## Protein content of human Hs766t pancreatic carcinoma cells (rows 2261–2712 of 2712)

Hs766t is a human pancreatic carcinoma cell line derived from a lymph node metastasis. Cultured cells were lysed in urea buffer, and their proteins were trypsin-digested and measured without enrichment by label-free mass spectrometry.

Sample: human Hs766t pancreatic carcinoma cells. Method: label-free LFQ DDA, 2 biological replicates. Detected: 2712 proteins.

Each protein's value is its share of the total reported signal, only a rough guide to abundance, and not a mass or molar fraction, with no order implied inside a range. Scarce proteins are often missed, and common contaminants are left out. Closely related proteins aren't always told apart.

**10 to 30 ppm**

| gene | protein name |
| --- | --- |
| ABI1 | Abl interactor 1 |
| ADAMTS1 | A disintegrin and metalloproteinase with thrombospondin motifs 1 |
| ARHGAP29 | Rho GTPase-activating protein 29 |
| ARIH1 | E3 ubiquitin-protein ligase ARIH1 |
| ATP13A1 | Endoplasmic reticulum transmembrane helix translocase |
| CASP7 | Caspase-7 |
| CLPTM1 | Putative lipid scramblase CLPTM1 |
| CTBP2 | C-terminal-binding protein 2 |
| DCXR | L-xylulose reductase |
| DHODH | Dihydroorotate dehydrogenase (quinone), mitochondrial |
| DPM3 | Dolichol-phosphate mannosyltransferase subunit 3 |
| EHD3 | EH domain-containing protein 3 |
| EML2 | Echinoderm microtubule-associated protein-like 2 |
| FLOT2 | Flotillin-2 |
| GIMAP1 | GTPase IMAP family member 1 |
| GNL1 | Guanine nucleotide-binding protein-like 1 |
| HACD3 | Very-long-chain (3R)-3-hydroxyacyl-CoA dehydratase 3 |
| HELZ2 | 3'-5' exoribonuclease HELZ2 |
| HIKESHI | Protein Hikeshi |
| HNRNPLL | Heterogeneous nuclear ribonucleoprotein L-like |
| HSPA2 | Heat shock-related 70 kDa protein 2 |
| IDI1 | Isopentenyl-diphosphate Delta-isomerase 1 |
| ITGB5 | Integrin beta-5 |
| KIF13B | Kinesin-like protein KIF13B |
| MAP4K4 | Mitogen-activated protein kinase kinase kinase kinase 4 |
| MARCKSL1 | MARCKS-related protein |
| MRPL27 | Large ribosomal subunit protein bL27m |
| MRPL4 | Large ribosomal subunit protein uL4m |
| PELO | Protein pelota homolog |
| PITHD1 | PITH domain-containing protein 1 |
| PLXNA2 | Plexin-A2 |
| PPIL4 | Peptidyl-prolyl cis-trans isomerase-like 4 |
| PPP2R5D | Serine/threonine-protein phosphatase 2A 56 kDa regulatory subunit delta isoform |
| PRKAA1 | 5'-AMP-activated protein kinase catalytic subunit alpha-1 |
| PTGIS | Prostacyclin synthase |
| RAB9A | Ras-related protein Rab-9A |
| SCO2 | Protein SCO2 homolog, mitochondrial |
| SRA1 | Steroid receptor RNA activator 1 |
| SUN1 | SUN domain-containing protein 1 |
| SUPV3L1 | ATP-dependent RNA helicase SUPV3L1, mitochondrial |
| TBC1D13 | TBC1 domain family member 13 |
| TIMM21 | Mitochondrial import inner membrane translocase subunit Tim21 |
| TP53BP1 | TP53-binding protein 1 |
| TSR1 | Pre-rRNA-processing protein TSR1 homolog |
| UBAP2 | Ubiquitin-associated protein 2 |
| UBFD1 | Ubiquitin domain-containing protein UBFD1 |
| VPS4A | Vacuolar protein sorting-associated protein 4A |

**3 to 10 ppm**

| gene | protein |
| --- | --- |
| AASS | Alpha-aminoadipic semialdehyde synthase, mitochondrial |
| ABRAXAS2 | BRISC complex subunit Abraxas 2 |
| ACOX3 | Peroxisomal acyl-coenzyme A oxidase 3 |
| ACSF2 | Medium-chain acyl-CoA ligase ACSF2, mitochondrial |
| ACSF3 | Malonate--CoA ligase ACSF3, mitochondrial |
| ACTR10 | Actin-related protein 10 |
| ADPGK | ADP-dependent glucokinase |
| AFDN | Afadin |
| AFG2A | ATPase family gene 2 protein homolog A |
| AGL | Glycogen debranching enzyme |
| AIDA | Axin interactor, dorsalization-associated protein |
| AJUBA | LIM domain-containing protein ajuba |
| ALG5 | Dolichyl-phosphate beta-glucosyltransferase |
| ANKHD1 | Ankyrin repeat and KH domain-containing protein 1 |
| AP3S1 | AP-3 complex subunit sigma-1 |
| APOBEC3C | DNA dC->dU-editing enzyme APOBEC-3C |
| APOBEC3F | DNA dC->dU-editing enzyme APOBEC-3F |
| APPL1 | DCC-interacting protein 13-alpha |
| ARHGEF10 | Rho guanine nucleotide exchange factor 10 |
| ARL2BP | ADP-ribosylation factor-like protein 2-binding protein |
| ARMC10 | Armadillo repeat-containing protein 10 |
| ARMT1 | Damage-control phosphatase ARMT1 |
| ASL | Argininosuccinate lyase |
| ATG4B | Cysteine protease ATG4B |
| AUH | Methylglutaconyl-CoA hydratase, mitochondrial |
| BABAM2 | BRISC and BRCA1-A complex member 2 |
| BCL10 | B-cell lymphoma/leukemia 10 |
| BCR | Breakpoint cluster region protein |
| BRCC3 | Lys-63-specific deubiquitinase BRCC36 |
| BRD4 | Bromodomain-containing protein 4 |
| BST2 | Bone marrow stromal antigen 2 |
| BUD31 | Protein BUD31 homolog |
| BYSL | Bystin |
| CAGE1 | Cancer-associated gene 1 protein |
| CALCRL | Calcitonin gene-related peptide type 1 receptor |
| CARD19 | Caspase recruitment domain-containing protein 19 |
| CASP3 | Caspase-3 |
| CASP8 | Caspase-8 |
| CBL | E3 ubiquitin-protein ligase CBL |
| CCDC51 | Mitochondrial potassium channel |
| CD2AP | CD2-associated protein |
| CDC16 | Cell division cycle protein 16 homolog |
| CDC26 | Anaphase-promoting complex subunit CDC26 |
| CDH6/CDH10/CDH9 | Cadherin-6 |
| CDK2 | Cyclin-dependent kinase 2 |
| CEP55 | Centrosomal protein of 55 kDa |
| CERT1 | Ceramide transfer protein |
| CHMP1A | Charged multivesicular body protein 1a |
| CLCC1 | Chloride channel CLIC-like protein 1 |
| CLCN7 | H(+)/Cl(-) exchange transporter 7 |
| CLIP2 | CAP-Gly domain-containing linker protein 2 |
| CMPK2 | UMP-CMP kinase 2, mitochondrial |
| CMTR1 | Cap-specific mRNA (nucleoside-2'-O-)-methyltransferase 1 |
| CNOT9 | CCR4-NOT transcription complex subunit 9 |
| CNPY4 | Protein canopy homolog 4 |
| COG1 | Conserved oligomeric Golgi complex subunit 1 |
| COG2 | Conserved oligomeric Golgi complex subunit 2 |
| COG3 | Conserved oligomeric Golgi complex subunit 3 |
| COG5 | Conserved oligomeric Golgi complex subunit 5 |
| COG7 | Conserved oligomeric Golgi complex subunit 7 |
| CPSF3 | Cleavage and polyadenylation specificity factor subunit 3 |
| CRIM1 | Cysteine-rich motor neuron 1 protein |
| CSNK1D | Casein kinase I isoform delta |
| CSTF3 | Cleavage stimulation factor subunit 3 |
| CUL3 | Cullin-3 |
| CUTC | Copper homeostasis protein cutC homolog |
| DAG1 | Dystroglycan 1 |
| DCAF13 | DDB1- and CUL4-associated factor 13 |
| DCUN1D1 | DCN1-like protein 1 |
| DCUN1D5 | DCN1-like protein 5 |
| DDB2 | DNA damage-binding protein 2 |
| DDRGK1 | DDRGK domain-containing protein 1 |
| DDX19B | ATP-dependent RNA helicase DDX19B |
| DERA | Deoxyribose-phosphate aldolase |
| DGKB | Diacylglycerol kinase beta |
| DGLUCY | D-glutamate cyclase, mitochondrial |
| DHCR7 | 7-dehydrocholesterol reductase |
| DHX36 | ATP-dependent DNA/RNA helicase DHX36 |
| DNAJB2 | DnaJ homolog subfamily B member 2 |
| DNAJB6 | DnaJ homolog subfamily B member 6 |
| DNAJC11 | DnaJ homolog subfamily C member 11 |
| DOCK9 | Dedicator of cytokinesis protein 9 |
| DYNLT1 | Dynein light chain Tctex-type 1 |
| EARS2 | Nondiscriminating glutamyl-tRNA synthetase EARS2, mitochondrial |
| EEF1E1 | Eukaryotic translation elongation factor 1 epsilon-1 |
| EIF2B3 | Translation initiation factor eIF2B subunit gamma |
| EIF2B4 | Translation initiation factor eIF2B subunit delta |
| EIF2B5 | Translation initiation factor eIF2B subunit epsilon |
| EIF4E2 | Eukaryotic translation initiation factor 4E type 2 |
| EMC7 | Endoplasmic reticulum membrane protein complex subunit 7 |
| ENDOD1 | Endonuclease domain-containing 1 protein |
| ENG | Endoglin |
| ERGIC3 | Endoplasmic reticulum-Golgi intermediate compartment protein 3 |
| ETFDH | Electron transfer flavoprotein-ubiquinone oxidoreductase, mitochondrial |
| EVPL | Envoplakin |
| EXOC1 | Exocyst complex component 1 |
| EXOC2 | Exocyst complex component 2 |
| EXOSC2 | Exosome complex component RRP4 |
| EXOSC6 | Exosome complex component MTR3 |
| FAHD2A/FAHD2B | Oxaloacetate tautomerase FAHD2A, mitochondrial |
| FAM120C | Constitutive coactivator of PPAR-gamma-like protein 2 |
| FAM98A | Protein FAM98A |
| FIP1L1 | Pre-mRNA 3'-end-processing factor FIP1 |
| FKBP11 | Peptidyl-prolyl cis-trans isomerase FKBP11 |
| FKBP8 | Peptidyl-prolyl cis-trans isomerase FKBP8 |
| FRMD8 | FERM domain-containing protein 8 |
| FSTL1 | Follistatin-related protein 1 |
| FTSJ3 | pre-rRNA 2'-O-ribose RNA methyltransferase FTSJ3 |
| GAMT | Guanidinoacetate N-methyltransferase |
| GATAD2B | Transcriptional repressor p66-beta |
| GCSH | Glycine cleavage system H protein, mitochondrial |
| GDPGP1 | GDP-D-glucose phosphorylase 1 |
| GFER | FAD-linked sulfhydryl oxidase ALR |
| GFPT2 | Glutamine--fructose-6-phosphate aminotransferase [isomerizing] 2 |
| GIMAP5 | GTPase IMAP family member 5 |
| GLYR1 | Cytokine-like nuclear factor N-PAC |
| GNB1L | Guanine nucleotide-binding protein subunit beta-like protein 1 |
| GNPNAT1 | Glucosamine 6-phosphate N-acetyltransferase |
| GOLGA1 | Golgin subfamily A member 1 |
| GOLGA7 | Golgin subfamily A member 7 |
| GPKOW | G-patch domain and KOW motifs-containing protein |
| GPN1 | GPN-loop GTPase 1 |
| GPRC5B | G-protein coupled receptor family C group 5 member B |
| GSK3B | Glycogen synthase kinase-3 beta |
| GTF2F1 | General transcription factor IIF subunit 1 |
| HAX1 | HCLS1-associated protein X-1 |
| HGH1 | Protein HGH1 homolog |
| HLA-E | HLA class I histocompatibility antigen, alpha chain E |
| HPSE | Heparanase |
| HRAS | GTPase HRas |
| HSD17B11 | Estradiol 17-beta-dehydrogenase 11 |
| HSPA14 | Heat shock 70 kDa protein 14 |
| IFI44 | Interferon-induced protein 44 |
| IFIH1 | Interferon-induced helicase C domain-containing protein 1 |
| IFNGR1 | Interferon gamma receptor 1 |
| IKBKB | Inhibitor of nuclear factor kappa-B kinase subunit beta |
| ILVBL | 2-hydroxyacyl-CoA lyase 2 |
| IPO11 | Importin-11 |
| ITPR2 | Inositol 1,4,5-trisphosphate-gated calcium channel ITPR2 |
| ITPRID2 | Protein ITPRID2 |
| KDELR1/KDELR2 | ER lumen protein-retaining receptor 1 |
| KDM3B | Lysine-specific demethylase 3B |
| KIDINS220 | Kinase D-interacting substrate of 220 kDa |
| LACTB | Serine beta-lactamase-like protein LACTB, mitochondrial |
| LAS1L | Ribosomal biogenesis protein LAS1L |
| LMF2 | Lipase maturation factor 2 |
| LPCAT1 | Lysophosphatidylcholine acyltransferase 1 |
| LRSAM1 | E3 ubiquitin-protein ligase LRSAM1 |
| LSG1 | Large subunit GTPase 1 homolog |
| LSM8 | U6 snRNA-associated Sm-like protein LSm8 |
| MAIP1 | m-AAA protease-interacting protein 1, mitochondrial |
| MAP1S | Microtubule-associated protein 1S |
| MARK2 | Serine/threonine-protein kinase MARK2 |
| MBOAT7 | Membrane-bound acylglycerophosphatidylinositol O-acyltransferase MBOAT7 |
| MEAK7 | MTOR-associated protein MEAK7 |
| MED15 | Mediator of RNA polymerase II transcription subunit 15 |
| MEF2D | Myocyte-specific enhancer factor 2D |
| MFSD6 | Major facilitator superfamily domain-containing protein 6 |
| MIA3 | Transport and Golgi organization protein 1 homolog |
| MLKL | Mixed lineage kinase domain-like protein |
| MLST8 | Target of rapamycin complex subunit LST8 |
| MMAB | Corrinoid adenosyltransferase MMAB |
| MOB4 | MOB-like protein phocein |
| MOCS3 | Adenylyltransferase and sulfurtransferase MOCS3 |
| MPG | DNA-3-methyladenine glycosylase |
| MPHOSPH10 | U3 small nucleolar ribonucleoprotein protein MPP10 |
| MPZL1 | Myelin protein zero-like protein 1 |
| MRPL19 | Large ribosomal subunit protein bL19m |
| MRPL21 | Large ribosomal subunit protein bL21m |
| MRPL28 | Large ribosomal subunit protein bL28m |
| MRPL32 | Large ribosomal subunit protein bL32m |
| MRPL38 | Large ribosomal subunit protein mL38 |
| MRPL39 | Large ribosomal subunit protein mL39 |
| MRPL40 | Large ribosomal subunit protein mL40 |
| MRPL41 | Large ribosomal subunit protein mL41 |
| MRPL44 | Large ribosomal subunit protein mL44 |
| MRPL47 | Large ribosomal subunit protein uL29m |
| MRPL48 | Large ribosomal subunit protein mL48 |
| MRPL50 | Large ribosomal subunit protein mL50 |
| MRPS11 | Small ribosomal subunit protein uS11m |
| MRPS18A | Large ribosomal subunit protein mL66 |
| MTOR | Serine/threonine-protein kinase mTOR |
| MVD | Diphosphomevalonate decarboxylase |
| MYO9B | Unconventional myosin-IXb |
| NACC1 | Nucleus accumbens-associated protein 1 |
| NARS2 | Asparaginyl-tRNA synthetase |
| NAT10 | RNA cytidine acetyltransferase |
| NBR1 | Next to BRCA1 gene 1 protein |
| NCSTN | Nicastrin |
| NDC1 | Nucleoporin NDC1 |
| NDUFA10 | NADH dehydrogenase [ubiquinone] 1 alpha subcomplex subunit 10, mitochondrial |
| NELFA | Negative elongation factor A |
| NFATC2 | Nuclear factor of activated T-cells, cytoplasmic 2 |
| NFXL1 | NF-X1-type zinc finger protein NFXL1 |
| NOL9 | Polynucleotide 5'-hydroxyl-kinase NOL9 |
| NOP16 | Nucleolar protein 16 |
| NOS3 | Nitric oxide synthase 3 |
| NRAS | GTPase NRas |
| NRBP1 | Nuclear receptor-binding protein |
| NT5DC2 | 5'-nucleotidase domain-containing protein 2 |
| NUDT1 | Oxidized purine nucleoside triphosphate hydrolase |
| NUDT15 | Nucleotide triphosphate diphosphatase NUDT15 |
| NUMB | Protein numb homolog |
| NUP188 | Nucleoporin NUP188 |
| OCC1 | Overexpressed in colon carcinoma 1 protein |
| OGA | Protein O-GlcNAcase |
| OSGEP | tRNA N6-adenosine threonylcarbamoyltransferase |
| PACS1 | Phosphofurin acidic cluster sorting protein 1 |
| PARP14 | Protein mono-ADP-ribosyltransferase PARP14 |
| PARP9 | Protein mono-ADP-ribosyltransferase PARP9 |
| PAWR | PRKC apoptosis WT1 regulator protein |
| PBXIP1 | Pre-B-cell leukemia transcription factor-interacting protein 1 |
| PCCA | Propionyl-CoA carboxylase alpha chain, mitochondrial |
| PCCB | Propionyl-CoA carboxylase beta chain, mitochondrial |
| PCID2 | PCI domain-containing protein 2 |
| PCYT2 | Ethanolamine-phosphate cytidylyltransferase |
| PDCD11 | Protein RRP5 homolog |
| PGM2L1 | Glucose 1,6-bisphosphate synthase |
| PI4K2A | Phosphatidylinositol 4-kinase type 2-alpha |
| PIK3CB | Phosphatidylinositol 4,5-bisphosphate 3-kinase catalytic subunit beta isoform |
| PIK3R1 | Phosphatidylinositol 3-kinase regulatory subunit alpha |
| PITPNM1 | Membrane-associated phosphatidylinositol transfer protein 1 |
| PLAU | Urokinase-type plasminogen activator |
| PLCD3 | 1-phosphatidylinositol 4,5-bisphosphate phosphodiesterase delta-3 |
| PLCG2 | 1-phosphatidylinositol 4,5-bisphosphate phosphodiesterase gamma-2 |
| PLD3 | 5'-3' exonuclease PLD3 |
| POLR1C | DNA-directed RNA polymerases I and III subunit RPAC1 |
| PPFIA1 | Liprin-alpha-1 |
| PPP1R10 | Serine/threonine-protein phosphatase 1 regulatory subunit 10 |
| PPP2R5E | Serine/threonine-protein phosphatase 2A 56 kDa regulatory subunit epsilon isoform |
| PPP6R2 | Serine/threonine-protein phosphatase 6 regulatory subunit 2 |
| PRKACA | cAMP-dependent protein kinase catalytic subunit alpha |
| PRKAG1 | 5'-AMP-activated protein kinase subunit gamma-1 |
| PRPF38B | Pre-mRNA-splicing factor 38B |
| PRPSAP2 | Phosphoribosyl pyrophosphate synthase-associated protein 2 |
| PRRC2A | Protein PRRC2A |
| PTGR3 | Prostaglandin reductase 3 |
| PTPRE | Receptor-type tyrosine-protein phosphatase epsilon |
| PUS1 | Pseudouridylate synthase 1 homolog |
| PVR | Poliovirus receptor |
| RAB11FIP5 | Rab11 family-interacting protein 5 |
| RAB12 | Ras-related protein Rab-12 |
| RAB13 | Ras-related protein Rab-13 |
| RAB5A | Ras-related protein Rab-5A |
| RABEPK | Rab9 effector protein with kelch motifs |
| RABGAP1L | Rab GTPase-activating protein 1-like |
| RAD23A | UV excision repair protein RAD23 homolog A |
| RBFOX2/RBFOX1 | RNA binding protein fox-1 homolog 2 |
| RBM15 | RNA-binding protein 15 |
| RBM26 | RNA-binding protein 26 |
| RBMS1/RBMS3 | RNA-binding motif, single-stranded-interacting protein 1 |
| RBMXL1 | RNA binding motif protein, X-linked-like-1 |
| RCC1L | RCC1-like G exchanging factor-like protein |
| RCL1 | RNA 3'-terminal phosphate cyclase-like protein |
| RELL1 | RELT-like protein 1 |
| RIPK1 | Receptor-interacting serine/threonine-protein kinase 1 |
| RMDN3 | Regulator of microtubule dynamics protein 3 |
| RNF14 | E3 ubiquitin-protein ligase RNF14 |
| RNF2 | E3 ubiquitin-protein ligase RING2 |
| RNF214 | RING finger protein 214 |
| RNF7 | RING-box protein 2 |
| ROCK1 | Rho-associated protein kinase 1 |
| RPAP3 | RNA polymerase II-associated protein 3 |
| RPS6KA4 | Ribosomal protein S6 kinase alpha-4 |
| RRAGA/RRAGB | Ras-related GTP-binding protein A |
| RUSF1 | RUS family member 1 |
| SAFB2 | Scaffold attachment factor B2 |
| SAMD9L | Sterile alpha motif domain-containing protein 9-like |
| SCOC | Short coiled-coil protein |
| SEH1L | Nucleoporin SEH1 |
| SEPTIN6 | Septin-6 |
| SHFL | Shiftless antiviral inhibitor of ribosomal frameshifting protein |
| SKIC2 | Superkiller complex protein 2 |
| SKIC3 | Superkiller complex protein 3 |
| SLC1A4 | Neutral amino acid transporter A |
| SLC25A4 | ADP/ATP translocase 1 |
| SLC27A4 | Long-chain fatty acid transport protein 4 |
| SLC35B2 | Adenosine 3'-phospho 5'-phosphosulfate transporter 1 |
| SLC4A11 | Solute carrier family 4 member 11 |
| SLC4A1AP | Kanadaptin |
| SLC4A2 | Anion exchange protein 2 |
| SMAD3/SMAD2 | Mothers against decapentaplegic homolog 3 |
| SNTB2 | Beta-2-syntrophin |
| SNX17 | Sorting nexin-17 |
| SNX9 | Sorting nexin-9 |
| SPNS1 | Protein spinster homolog 1 |
| SRC | Proto-oncogene tyrosine-protein kinase Src |
| SREK1 | Splicing regulatory glutamine/lysine-rich protein 1 |
| SRSF4 | Serine/arginine-rich splicing factor 4 |
| STAMBP | STAM-binding protein |
| STAU2 | Double-stranded RNA-binding protein Staufen homolog 2 |
| STK26 | Serine/threonine-protein kinase 26 |
| STK4 | Serine/threonine-protein kinase 4 |
| TAB1 | TGF-beta-activated kinase 1 and MAP3K7-binding protein 1 |
| TACC1 | Transforming acidic coiled-coil-containing protein 1 |
| TACC3 | Transforming acidic coiled-coil-containing protein 3 |
| TCEAL3/TCEAL5/TCEAL6 | Transcription elongation factor A protein-like 3 |
| TEX264 | Testis-expressed protein 264 |
| TGFBR2 | TGF-beta receptor type-2 |
| TJAP1 | Tight junction-associated protein 1 |
| TMEM106B | Transmembrane protein 106B |
| TMEM223 | Transmembrane protein 223 |
| TMEM263 | Transmembrane protein 263 |
| TMEM30A | Cell cycle control protein 50A |
| TMX4 | Thioredoxin-related transmembrane protein 4 |
| TNPO2 | Transportin-2 |
| TOE1 | Target of EGR1 protein 1 |
| TPRG1L | Tumor protein p63-regulated gene 1-like protein |
| TRADD | Tumor necrosis factor receptor type 1-associated DEATH domain protein |
| TRIO | Triple functional domain protein |
| TRIR | Telomerase RNA component interacting RNase |
| TTI2 | TELO2-interacting protein 2 |
| TXNDC9 | Thioredoxin domain-containing protein 9 |
| TYMS | Thymidylate synthase |
| UBA5 | Ubiquitin-like modifier-activating enzyme 5 |
| UBE2E2/UBE2E3 | Ubiquitin-conjugating enzyme E2 E2 |
| UBE2R2 | Ubiquitin-conjugating enzyme E2 R2 |
| UBE3C | Ubiquitin-protein ligase E3C |
| UBE4A | Ubiquitin conjugation factor E4 A |
| UEVLD | Ubiquitin-conjugating enzyme E2 variant 3 |
| UTP15 | U3 small nucleolar RNA-associated protein 15 homolog |
| UTP18 | U3 small nucleolar RNA-associated protein 18 homolog |
| VAC14 | Protein VAC14 homolog |
| VANGL1 | Vang-like protein 1 |
| VAV2 | Guanine nucleotide exchange factor VAV2 |
| VPS13C | Intermembrane lipid transfer protein VPS13C |
| VPS33A | Vacuolar protein sorting-associated protein 33A |
| VPS36 | Vacuolar protein-sorting-associated protein 36 |
| WASH3P/WASH2P | Putative WAS protein family homolog 3 |
| WDR13 | WD repeat-containing protein 13 |
| WDR18 | WD repeat-containing protein 18 |
| WDR3 | WD repeat-containing protein 3 |
| WDR6 | tRNA (34-2'-O)-methyltransferase regulator WDR6 |
| WDR75 | WD repeat-containing protein 75 |
| WLS | Protein wntless homolog |
| WTAP | Pre-mRNA-splicing regulator WTAP |
| XAF1 | XIAP-associated factor 1 |
| XPOT | Exportin-T |
| YTHDC1 | YTH domain-containing protein 1 |
| ZC3H7A | Zinc finger CCCH domain-containing protein 7A |
| ZGPAT | Zinc finger CCCH-type with G patch domain-containing protein |
| ZMAT2 | Zinc finger matrin-type protein 2 |

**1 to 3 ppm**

| symbol | protein name |
| --- | --- |
| APIP | Methylthioribulose-1-phosphate dehydratase |
| ARRDC1 | Arrestin domain-containing protein 1 |
| ATP6AP2 | Renin receptor |
| ATRX | Transcriptional regulator ATRX |
| C5orf24 | UPF0461 protein C5orf24 |
| CCDC127 | Coiled-coil domain-containing protein 127 |
| CD320 | CD320 antigen |
| CPD | Carboxypeptidase D |
| CSK | Tyrosine-protein kinase CSK |
| CYP20A1 | Cytochrome P450 20A1 |
| DAXX | Death domain-associated protein 6 |
| DGAT1 | Diacylglycerol O-acyltransferase 1 |
| DHTKD1 | 2-oxoadipate dehydrogenase complex component E1 |
| FBXO7 | F-box only protein 7 |
| FMR1 | Fragile X messenger ribonucleoprotein 1 |
| FZD6 | Frizzled-6 |
| GADD45GIP1 | Large ribosomal subunit protein mL64 |
| GJA1 | Gap junction alpha-1 protein |
| GLMN | Glomulin |
| GMPR | GMP reductase 1 |
| GTF2H1 | General transcription factor IIH subunit 1 |
| INTS14 | Integrator complex subunit 14 |
| ITFG1 | T-cell immunomodulatory protein |
| KLF5 | Krueppel-like factor 5 |
| LAMB2 | Laminin subunit beta-2 |
| LIMK1 | LIM domain kinase 1 |
| MEGF6 | Multiple epidermal growth factor-like domains protein 6 |
| MFN2 | Mitofusin-2 |
| MOSPD2 | Motile sperm domain-containing protein 2 |
| MRGBP | MRG/MORF4L-binding protein |
| MTERF4 | Transcription termination factor 4, mitochondrial |
| MTRR | Methionine synthase reductase |
| MYD88 | Myeloid differentiation primary response protein MyD88 |
| NCKIPSD | NCK-interacting protein with SH3 domain |
| NEU1 | Sialidase-1 |
| NOTCH1 | Neurogenic locus notch homolog protein 1 |
| PTPN9 | Tyrosine-protein phosphatase non-receptor type 9 |
| RIN2 | Ras and Rab interactor 2 |
| SBF1 | Myotubularin-related protein 5 |
| SCLY | Selenocysteine lyase |
| SELENOO | Protein adenylyltransferase SelO, mitochondrial |
| SLC12A9 | Solute carrier family 12 member 9 |
| SLC14A1 | Urea transporter 1 |
| SLC7A11 | Cystine/glutamate transporter |
| STX8 | Syntaxin-8 |
| TAOK2 | Serine/threonine-protein kinase TAO2 |
| TDRD7 | Tudor domain-containing protein 7 |
| TIMMDC1 | Complex I assembly factor TIMMDC1, mitochondrial |
| TLE5 | TLE family member 5 |
| TMBIM1 | Protein lifeguard 3 |
| TMEM201 | Transmembrane protein 201 |
| TNFRSF21 | Tumor necrosis factor receptor superfamily member 21 |
| TRIM22 | E3 ubiquitin-protein ligase TRIM22 |
| UBE2O | (E3-independent) E2 ubiquitin-conjugating enzyme |
| UBR1 | E3 ubiquitin-protein ligase UBR1 |
| UBTD2/UBTD1 | Ubiquitin domain-containing protein 2 |
| URB1 | Nucleolar pre-ribosomal-associated protein 1 |
| UTP6 | U3 small nucleolar RNA-associated protein 6 homolog |
| WASHC3 | WASH complex subunit 3 |
| ZC3H7B | Zinc finger CCCH domain-containing protein 7B |
| ZNFX1 | NFX1-type zinc finger-containing protein 1 |

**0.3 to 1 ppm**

| symbol | protein |
| --- | --- |
| KIAA0319L | Dyslexia-associated protein KIAA0319-like protein |
| PDK3 | [Pyruvate dehydrogenase (acetyl-transferring)] kinase isozyme 3, mitochondrial |